Protein content of alveolar type 2 cells isolated from lungs of 21-day-old mice [1-415 of 3740]

Alveolar type 2 cells, the lung epithelial cells that make and secrete pulmonary surfactant, were isolated from mice at postnatal day 21. The mice carried a tamoxifen-inducible Cre recombinase driven by the surfactant protein C (Sftpc) promoter and received tamoxifen, but had a normal Sftpc gene. They are the control group in a study of the I73T mutation in surfactant protein C, which causes interstitial lung disease, and of the ER membrane complex subunit EMC3.

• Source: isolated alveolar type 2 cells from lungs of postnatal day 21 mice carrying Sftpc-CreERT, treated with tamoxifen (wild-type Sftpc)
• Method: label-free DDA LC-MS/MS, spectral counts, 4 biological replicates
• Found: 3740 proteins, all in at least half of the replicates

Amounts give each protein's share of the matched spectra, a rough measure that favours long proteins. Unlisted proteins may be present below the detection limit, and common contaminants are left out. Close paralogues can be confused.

Cbr2 [P08074]: 6900 ppm; Ahnak [E9Q616]: 6400 ppm; Myh14 [Q6URW6]: 5700 ppm; Myh9 [Q8VDD5]: 4900 ppm; Plec [Q9QXS1]: 4800 ppm; Fasn [P19096]: 4600 ppm; Actb [P60710]: 4300 ppm; Sptan1 [P16546]: 4000 ppm; H2bc4 [Q6ZWY9]: 4000 ppm; Dync1h1 [Q9JHU4]: 3800 ppm; Flna [Q8BTM8]: 3700 ppm; Tln1 [P26039]: 3700 ppm; Macf1 [Q9QXZ0]: 3500 ppm; H4c1 [P62806]: 3400 ppm; Sptbn1 [Q62261]: 3300 ppm; Selenbp1 [P17563]: 2900 ppm; Crocc2 [F6XLV1]: 2800 ppm; Ppl [Q9R269]: 2800 ppm; Cyp2f2 [P33267]: 2700 ppm; Iqgap1 [Q9JKF1]: 2700 ppm; Aldh1a1 [P24549]: 2700 ppm; Tubb4b [P68372]: 2600 ppm; Lmna [P48678]: 2600 ppm; Cltc [Q68FD5]: 2500 ppm; Myh10 [Q61879]: 2400 ppm; Hsp90aa1 [P07901]: 2400 ppm; Lmnb1 [P14733]: 2300 ppm; Actn4 [P57780]: 2300 ppm; Hspa5 [P20029]: 2200 ppm; Vcl [Q64727]: 2200 ppm.
Krt8 [P11679]: 2200 ppm; Eef2 [P58252]: 2100 ppm; P4hb [P09103]: 2100 ppm; Hsp90b1 [P08113]: 2100 ppm; Vim [P20152]: 2000 ppm; Atp1a1 [Q8VDN2]: 2000 ppm; Krt19 [P19001]: 2000 ppm; Rrbp1 [Q99PL5]: 2000 ppm; Pdia3 [P27773]: 2000 ppm; Pcx [Q3T9S7]: 1900 ppm; Atp5f1a [Q03265]: 1900 ppm; Flnb [Q80X90]: 1900 ppm; Numa1 [E9Q7G0]: 1900 ppm; Eef1a1 [P10126]: 1900 ppm; Hspa8 [P63017]: 1900 ppm; Tkt [P40142]: 1900 ppm; Msn [P26041]: 1900 ppm; Vcp [Q01853]: 1800 ppm; Hnrnpm [Q9D0E1]: 1800 ppm; Ogdh [Q60597]: 1800 ppm; Aldh2 [P47738]: 1700 ppm; Por [P37040]: 1700 ppm; Sec14l3 [Q5SQ27]: 1700 ppm; Prpf8 [Q99PV0]: 1700 ppm; Cat [P24270]: 1700 ppm; Ces1d [Q8VCT4]: 1600 ppm; Hnrnpu [Q8VEK3]: 1600 ppm; H2ax [P27661]: 1600 ppm; Anxa6 [P14824]: 1600 ppm; Atp5f1b [P56480]: 1600 ppm.
Ank3 [G5E8K5]: 1600 ppm; Tuba1b [P05213]: 1600 ppm; Mthfd1 [Q922D8]: 1500 ppm; Myof [Q69ZN7]: 1500 ppm; Hspd1 [P63038]: 1500 ppm; Acaca [Q5SWU9]: 1500 ppm; Tpm3-rs7 [D3Z2H9]: 1500 ppm; Aco2 [Q99KI0]: 1500 ppm; Hmgb1 [P63158]: 1400 ppm; Uba1 [Q02053]: 1400 ppm; Atp2a2 [O55143]: 1400 ppm; Clca1 [Q9D7Z6]: 1400 ppm; Gstm2 [P15626]: 1400 ppm; Hsp90ab1 [P11499]: 1400 ppm; Anxa1 [P10107]: 1400 ppm; Gapdh [P16858]: 1400 ppm; Ncl [P09405]: 1400 ppm; Ezr [P26040]: 1400 ppm; Gsto1 [O09131]: 1400 ppm; Muc5b [E9Q5I3]: 1400 ppm; Hnrnpk [P61979]: 1400 ppm; Acly [Q91V92]: 1300 ppm; Acaa2 [Q8BWT1]: 1300 ppm; Calr [P14211]: 1300 ppm; Vars1 [Q9Z1Q9]: 1300 ppm; Krt18 [P05784]: 1300 ppm; Idh2 [P54071]: 1300 ppm; Evpl [Q9D952]: 1300 ppm; Immt [Q8CAQ8]: 1300 ppm; Actn1 [Q7TPR4]: 1300 ppm.
Cgn [P59242]: 1300 ppm; Idh1 [O88844]: 1200 ppm; Utrn [E9Q6R7]: 1200 ppm; Anxa2 [P07356]: 1200 ppm; Hadha [Q8BMS1]: 1200 ppm; Tpr [F6ZDS4]: 1200 ppm; Prdx6 [O08709]: 1200 ppm; Lmo7 [A0AAQ4VMW3]: 1200 ppm; Cand1 [Q6ZQ38]: 1200 ppm; Slc25a4 [P48962]: 1200 ppm; Pygb [Q8CI94]: 1200 ppm; Snd1 [Q78PY7]: 1200 ppm; Anxa5 [P48036]: 1200 ppm; Ddx5 [Q61656]: 1200 ppm; Prdx1 [P35700]: 1200 ppm; Ywhae [P62259]: 1200 ppm; Chil4 [Q91Z98]: 1200 ppm; Hspa9 [P38647]: 1100 ppm; Copa [Q8CIE6]: 1100 ppm; Pkm [P52480]: 1100 ppm; Gstm1 [P10649]: 1100 ppm; Hk1 [P17710]: 1100 ppm; Dhx9 [O70133]: 1100 ppm; Hnrnpa2b1 [O88569]: 1100 ppm; Eif3a [P23116]: 1100 ppm; H3c1 [P68433]: 1100 ppm; Acsl1 [P41216]: 1100 ppm; Aldoa [P05064]: 1100 ppm; Sfpq [Q8VIJ6]: 1100 ppm; Rpl4 [Q9D8E6]: 1100 ppm.
Eprs1 [Q8CGC7]: 1100 ppm; Pabpc1 [P29341]: 1100 ppm; Rps3 [P62908]: 1100 ppm; Hspa4 [Q61316]: 1100 ppm; Hnrnpa3 [Q8BG05]: 1100 ppm; Ckap4 [Q8BMK4]: 1100 ppm; Smc3 [Q9CW03]: 1100 ppm; Pdia4 [P08003]: 1100 ppm; H1-2 [P15864]: 1100 ppm; Ganab [Q8BHN3]: 1000 ppm; Ddb1 [Q3U1J4]: 1000 ppm; Got2 [P05202]: 1000 ppm; Hdlbp [Q8VDJ3]: 1000 ppm; Ldha [P06151]: 1000 ppm; Aox3 [G3X982]: 1000 ppm; Rpn1 [Q91YQ5]: 1000 ppm; Oat [P29758]: 1000 ppm; Khsrp [Q3U0V1]: 1000 ppm; Pls3 [Q99K51]: 1000 ppm; Gdi2 [Q61598]: 1000 ppm; Dpysl2 [O08553]: 1000 ppm; Pdcd6ip [Q9WU78]: 1000 ppm; Tns1 [E9Q0S6]: 1000 ppm; Krt7 [Q9DCV7]: 1000 ppm; Glud1 [P26443]: 990 ppm; Ppia [P17742]: 990 ppm; Fabp5 [Q05816]: 990 ppm; Myo5c [E9Q1F5]: 990 ppm; Dnah5 [Q8VHE6]: 980 ppm; Eif4a1 [P60843]: 980 ppm.
Pgk1 [P09411]: 980 ppm; Taldo1 [Q93092]: 980 ppm; Ndufs1 [Q91VD9]: 970 ppm; Fhl1 [P97447]: 970 ppm; Ctnna1 [P26231]: 960 ppm; Anxa3 [O35639]: 960 ppm; Snrnp200 [Q6P4T2]: 960 ppm; Maob [Q8BW75]: 960 ppm; Pgm1 [Q9D0F9]: 950 ppm; Cct8 [P42932]: 950 ppm; Atp6v1a [P50516]: 950 ppm; Acat1 [Q8QZT1]: 950 ppm; Ddx39b [Q9Z1N5]: 940 ppm; Mdh2 [P08249]: 940 ppm; Rps27a [P62983]: 930 ppm; Rpl3 [P27659]: 930 ppm; Kif5b [Q61768]: 930 ppm; Myo1c [Q9WTI7]: 930 ppm; Sf3b1 [Q99NB9]: 930 ppm; Aldh6a1 [Q9EQ20]: 920 ppm; Chd4 [Q6PDQ2]: 920 ppm; Aco1 [P28271]: 910 ppm; Gpi [P06745]: 910 ppm; Ywhaz [P63101]: 900 ppm; Myl6 [Q60605]: 900 ppm; Tjp1 [P39447]: 900 ppm; Ahcy [P50247]: 890 ppm; Hnrnpl [Q8R081]: 890 ppm; Tagln2 [Q9WVA4]: 890 ppm; Ap1b1 [O35643]: 880 ppm.
Pcca [Q91ZA3]: 880 ppm; Lrba [Q9ESE1]: 870 ppm; Ephx1 [Q9D379]: 870 ppm; Dsp [E9Q557]: 870 ppm; Trim28 [Q62318]: 870 ppm; Alcam [Q61490]: 870 ppm; Smc1a [Q9CU62]: 860 ppm; Wdr1 [O88342]: 860 ppm; Ranbp2 [Q9ERU9]: 850 ppm; Ctnnd1 [P30999]: 850 ppm; Niban2 [Q8R1F1]: 850 ppm; Prep [Q9QUR6]: 850 ppm; Srsf1 [Q6PDM2]: 850 ppm; Sdha [Q8K2B3]: 850 ppm; Sec31a [Q3UPL0]: 830 ppm; Rps3a [P97351]: 830 ppm; Cyp2s1 [Q9DBX6]: 830 ppm; Fmo2 [Q8K2I3]: 820 ppm; Dync2h1 [Q45VK7]: 820 ppm; Eno1 [P17182]: 820 ppm; Hnrnpul2 [Q00PI9]: 820 ppm; Top2b [Q64511]: 810 ppm; Matr3 [Q8K310]: 810 ppm; Hsd17b4 [P51660]: 810 ppm; Acta2 [P62737]: 800 ppm; Cct3 [P80318]: 800 ppm; Dars1 [Q922B2]: 790 ppm; Tcp1 [P11983]: 790 ppm; Pgd [Q9DCD0]: 790 ppm; Psmd2 [Q8VDM4]: 790 ppm.
Aldh1a7 [O35945]: 790 ppm; Cct4 [P80315]: 780 ppm; Hyou1 [Q9JKR6]: 780 ppm; Rpl7 [P14148]: 780 ppm; Hadh [Q61425]: 780 ppm; Etfb [Q9DCW4]: 780 ppm; Ppp2r1a [Q76MZ3]: 780 ppm; Hadhb [Q99JY0]: 770 ppm; Psmd1 [Q3TXS7]: 770 ppm; Myo1d [Q5SYD0]: 770 ppm; Hnrnpr [Q8VHM5]: 770 ppm; Tst [P52196]: 760 ppm; Tpp2 [Q64514]: 760 ppm; Ddx3x [Q62167]: 760 ppm; Acss1 [Q99NB1]: 760 ppm; Pygl [Q9ET01]: 760 ppm; Ldhb [P16125]: 760 ppm; Idh3a [Q9D6R2]: 760 ppm; Lta4h [P24527]: 750 ppm; Cap1 [P40124]: 750 ppm; Acadvl [P50544]: 750 ppm; Stip1 [Q60864]: 750 ppm; Rai14 [Q9EP71]: 750 ppm; Glg1 [Q61543]: 740 ppm; Lmnb2 [P21619]: 740 ppm; Serpinh1 [P19324]: 740 ppm; Coro1c [Q9WUM4]: 740 ppm; Cyp4b1 [Q64462]: 740 ppm; Vdac1 [Q60932]: 740 ppm; Acot1 [O55137]: 740 ppm.
Tjp2 [Q9Z0U1]: 740 ppm; Gsn [P13020]: 740 ppm; Tmpo [Q61029]: 740 ppm; Anxa4 [P97429]: 740 ppm; Rack1 [P68040]: 740 ppm; Tpm4 [Q6IRU2]: 740 ppm; Hp1bp3 [Q3TEA8]: 730 ppm; Ppib [P24369]: 730 ppm; Rpl6 [P47911]: 730 ppm; Myo1b [P46735]: 730 ppm; Diaph1 [O08808]: 720 ppm; Abca3 [Q8R420]: 720 ppm; Hcfc1 [Q61191]: 720 ppm; Hspa4l [P48722]: 720 ppm; Copb1 [Q9JIF7]: 720 ppm; Rnh1 [Q91VI7]: 720 ppm; Ctnnb1 [Q02248]: 720 ppm; Eef1g [Q9D8N0]: 720 ppm; Nherf1 [P70441]: 720 ppm; Tpm1 [P58771]: 710 ppm; Rps2 [P25444]: 710 ppm; Inmt [P40936]: 710 ppm; Tagln [P37804]: 710 ppm; Alb [P07724]: 710 ppm; Ruvbl2 [Q9WTM5]: 710 ppm; Hnrnph2 [P70333]: 710 ppm; Ywhaq [P68254]: 700 ppm; Akr1a1 [Q9JII6]: 690 ppm; Mylk [Q6PDN3]: 690 ppm; Uqcrc2 [Q9DB77]: 690 ppm.
Rps9 [Q6ZWN5]: 690 ppm; Cbr1 [P48758]: 690 ppm; Ak3 [Q9WTP7]: 690 ppm; Acadl [P51174]: 680 ppm; Ehd2 [Q8BH64]: 680 ppm; Slc25a5 [P51881]: 680 ppm; Sod1 [P08228]: 680 ppm; Akr1b1 [P45376]: 680 ppm; Cct7 [P80313]: 680 ppm; Lcp1 [Q61233]: 680 ppm; Fermt2 [Q8CIB5]: 680 ppm; Sf3b3 [Q921M3]: 680 ppm; Dhx15 [O35286]: 680 ppm; Abcd3 [P55096]: 670 ppm; Etfdh [Q921G7]: 670 ppm; Hspa2 [P17156]: 670 ppm; Tppp3 [Q9CRB6]: 670 ppm; Eppk1 [Q8R0W0]: 670 ppm; Slc25a11 [Q9CR62]: 670 ppm; Cald1 [E9QA15]: 670 ppm; Actr3 [Q99JY9]: 660 ppm; Ubr4 [A2AN08]: 660 ppm; Eif3c [Q8R1B4]: 660 ppm; Cep135 [Q6P5D4]: 660 ppm; Cct2 [P80314]: 660 ppm; Rpl7a [P12970]: 660 ppm; Fkbp4 [P30416]: 660 ppm; Rpl5 [P47962]: 660 ppm; Copg1 [Q9QZE5]: 650 ppm; Erlin2 [Q8BFZ9]: 650 ppm.
Me1 [P06801]: 650 ppm; Jup [Q02257]: 650 ppm; Uggt1 [Q6P5E4]: 650 ppm; Mgst1 [Q91VS7]: 650 ppm; Cct6a [P80317]: 650 ppm; Gclc [P97494]: 650 ppm; Anp32a [O35381]: 650 ppm; Rab1a [P62821]: 650 ppm; Etfa [Q99LC5]: 650 ppm; Uqcrc1 [Q9CZ13]: 640 ppm; Acsl5 [Q8JZR0]: 640 ppm; Pdha1 [P35486]: 640 ppm; Top1 [Q04750]: 640 ppm; Copb2 [O55029]: 640 ppm; Psmd3 [P14685]: 640 ppm; Cct5 [P80316]: 640 ppm; Atp8a1 [P70704]: 640 ppm; Oplah [Q8K010]: 640 ppm; Phb1 [P67778]: 630 ppm; Rps4x [P62702]: 630 ppm; Phb2 [O35129]: 630 ppm; Acsf2 [Q8VCW8]: 630 ppm; Tmt1a [Q1XG79]: 630 ppm; Lbr [Q3U9G9]: 630 ppm; Sec23b [Q9D662]: 630 ppm; Sf3a1 [Q8K4Z5]: 630 ppm; Pdia6 [Q922R8]: 630 ppm; Tpi1 [P17751]: 630 ppm; Sf3b2 [Q3UJB0]: 630 ppm; Itgb1 [P09055]: 620 ppm.
Atp5po [Q9DB20]: 620 ppm; Tgm2 [P21981]: 620 ppm; Eftud2 [O08810]: 620 ppm; Slc12a2 [P55012]: 620 ppm; Eif4a3 [Q91VC3]: 620 ppm; Vapa [Q9WV55]: 620 ppm; Gsta3 [P30115]: 610 ppm; Nono [Q99K48]: 610 ppm; Uap1l1 [Q3TW96]: 610 ppm; Tufm [Q8BFR5]: 610 ppm; Macroh2a1 [Q9QZQ8]: 610 ppm; Macroh2a2 [Q8CCK0]: 610 ppm; Mccc1 [Q99MR8]: 610 ppm; Nedd4 [P46935]: 610 ppm; Sdhb [Q9CQA3]: 610 ppm; Atl3 [Q91YH5]: 610 ppm; H1-5 [P43276]: 610 ppm; Map4 [P27546]: 610 ppm; Lrp1 [Q91ZX7]: 610 ppm; Syne2 [Q6ZWQ0]: 610 ppm; Rtcb [Q99LF4]: 610 ppm; H1-0 [P10922]: 610 ppm; Canx [P35564]: 600 ppm; Adh1 [P00329]: 600 ppm; Aldh3b1 [Q80VQ0]: 600 ppm; Slc25a3 [Q8VEM8]: 600 ppm; Eif3b [Q8JZQ9]: 600 ppm; Psmc2 [P46471]: 600 ppm; Smarca5 [Q91ZW3]: 600 ppm; Acox1 [Q9R0H0]: 600 ppm.
Pon3 [Q62087]: 590 ppm; Rps16 [P14131]: 590 ppm; Vdac2 [Q60930]: 590 ppm; Rars1 [Q9D0I9]: 590 ppm; Suclg2 [Q9Z2I8]: 590 ppm; Rpl13 [P47963]: 590 ppm; Dctn1 [O08788]: 590 ppm; Ddx1 [Q91VR5]: 590 ppm; Scp2 [P32020]: 590 ppm; Lrpprc [Q6PB66]: 590 ppm; Scgb1a1 [Q06318]: 590 ppm; Pcbp1 [P60335]: 590 ppm; Baiap2 [Q8BKX1]: 590 ppm; Cse1l [Q9ERK4]: 590 ppm; Ap2a1 [P17426]: 590 ppm; Cs [Q9CZU6]: 590 ppm; Acadm [P45952]: 590 ppm; Eml2 [Q7TNG5]: 590 ppm; G6pdx [Q00612]: 590 ppm; Arcn1 [Q5XJY5]: 580 ppm; Prkcsh [O08795]: 580 ppm; Cfl1 [P18760]: 580 ppm; Mvp [Q9EQK5]: 580 ppm; Aldh4a1 [Q8CHT0]: 580 ppm; Lasp1 [Q61792]: 580 ppm; Psma3 [O70435]: 580 ppm; Rpl8 [P62918]: 580 ppm; Srrt [Q99MR6]: 580 ppm; Glod4 [Q9CPV4]: 580 ppm; Nup93 [Q8BJ71]: 580 ppm.
Pafah1b1 [P63005]: 580 ppm; Eif4g1 [Q6NZJ6]: 580 ppm; Sacm1l [Q9EP69]: 580 ppm; Cavin1 [O54724]: 570 ppm; Lamb2 [Q61292]: 570 ppm; Psma1 [Q9R1P4]: 570 ppm; Gsta4 [P24472]: 570 ppm; Oxct1 [Q9D0K2]: 570 ppm; Mdm1 [Q9D067]: 570 ppm; Golgb1 [B2RWW2]: 570 ppm; Rhoa [Q9QUI0]: 570 ppm; Anxa7 [Q07076]: 570 ppm; Gstp1 [P19157]: 570 ppm; Cttn [Q60598]: 570 ppm; Clic6 [Q8BHB9]: 570 ppm; Mprip [P97434]: 570 ppm; Ap3b1 [Q9Z1T1]: 570 ppm; Pfn1 [P62962]: 570 ppm; Hnrnpc [Q9Z204]: 570 ppm; Aldh9a1 [Q9JLJ2]: 570 ppm; Atp5f1c [Q91VR2]: 570 ppm; Lap3 [Q9CPY7]: 560 ppm; Ppp1r12a [Q9DBR7]: 560 ppm; Ddx17 [Q501J6]: 560 ppm; Ptbp1 [P17225]: 550 ppm.

Carbonyl reductase 2 (Cbr2) heads the list, and the lipogenic enzymes fatty acid synthase and pyruvate carboxylase rank high, in keeping with the surfactant lipid synthesis of these cells. Cyp2f2, Aldh1a1 and the ciliary rootlet protein Crocc2 are typical of airway club and ciliated cells, and smooth-muscle myosin-11 also ranks high, so the preparation likely contains some airway epithelium and other lung cells. Values are each protein's share of the spectral counts, not absolute amounts, so very large proteins such as AHNAK, plectin and dynein heavy chain are ranked higher than their molar abundance would place them.